**Rabl6, RAB, member RAS oncogene family-like 6 in Rattus norvegicus**

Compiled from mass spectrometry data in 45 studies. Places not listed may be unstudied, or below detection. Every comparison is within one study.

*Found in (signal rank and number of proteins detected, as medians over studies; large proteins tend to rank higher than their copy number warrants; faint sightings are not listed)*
spinal cord: no. 380 of 6700 (2 studies, 240 to 510)
cerebellum molecular layer: no. 750 of 5100 (1 study)
nucleus accumbens: no. 820 of 5900 (2 studies, 740 to 900)
cerebellar white matter: no. 910 of 4900 (1 study)
medial amygdala: no. 1200 of 4500 (1 study)
visual cortex: no. 800 of 1900 (1 study)
medial prefrontal cortex: no. 1200 of 4500 (1 study)
hippocampus: no. 1200 of 4400 (9 studies, middle half 1100 to 1400)
neurointermediate lobe of pituitary: no. 1800 of 7400 (2 studies, 1300 to 2200)
brain: no. 1300 of 3900 (3 studies, 910 to 1800)
cerebral cortex: no. 1300 of 3900 (1 study)
submandibular gland: no. 1600 of 4700 (1 study)
INS-1E cells: no. 2400 of 10000 (1 study)
neocortex: no. 1500 of 3300 (1 study)
PC12 cells: no. 1700 of 3900 (1 study)
trigeminal ganglion: no. 1900 of 4800 (1 study)
frontal cortex: no. 2200 of 5800 (2 studies, 2100 to 2300)
INS-1 cells: no. 2200 of 5000 (1 study)
heart primordium: no. 2700 of 7200 (1 study)
kidney: no. 2800 of 7300 (3 studies, 2200 to 3400)
primitive heart tube: no. 2800 of 7100 (1 study)
lung: no. 3000 of 7600 (2 studies, 2400 to 3600)
cultured neuronal cells: no. 2700 of 6300 (1 study)
atrial cardiomyocytes: no. 2400 of 4400 (1 study)
NR8383 cells: no. 2900 of 6000 (1 study)
right atrium: no. 2800 of 5700 (1 study)
testis: no. 2900 of 5600 (1 study)
skeletal muscle: no. 2300 of 3400 (1 study)
oligodendrocyte precursor cells: no. 2300 of 3400 (1 study)
bone marrow mesenchymal stromal cells: no. 3400 of 7300 (1 study)
cortical neurons: no. 2800 of 4700 (1 study)
left atrium: no. 3100 of 5600 (1 study)
heart: no. 3000 of 5500 (4 studies, 2500 to 3500)
cardiomyocytes: no. 3100 of 5500 (1 study)
left ventricle: no. 3200 of 5400 (1 study)
right ventricle: no. 3300 of 5300 (1 study)
glomerulus: no. 4000 of 6200 (1 study)
kidney tubules: no. 3900 of 5900 (1 study)

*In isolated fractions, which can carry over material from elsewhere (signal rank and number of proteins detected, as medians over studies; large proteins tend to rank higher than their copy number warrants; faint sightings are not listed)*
INS-1E cells, cytoplasm: no. 1100 of 6800 (1 study)

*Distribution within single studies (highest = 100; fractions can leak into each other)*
fractions of INS-1E cells: cytoplasm 100, whole 33, membranes 7, nucleus 4

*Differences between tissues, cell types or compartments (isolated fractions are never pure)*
defect callus with scaffold vs contralateral bone, diabetic rats, 21 days — femoral bone tissue of rats — 1.5x higher (n=4)
cytoplasm vs total lysate — Rattus norvegicus INS-1E cells — 2.4x higher (n=3)
membrane fraction vs total lysate — Rattus norvegicus INS-1E cells — 5.5x lower (n=3)
nucleus vs total lysate — Rattus norvegicus INS-1E cells — 9.1x lower (n=3)
right atrium vs right ventricle — heart tissue of rats — 1.7x higher (n=3)
testis vs kidney — Rattus norvegicus — 1.5x lower (n=4)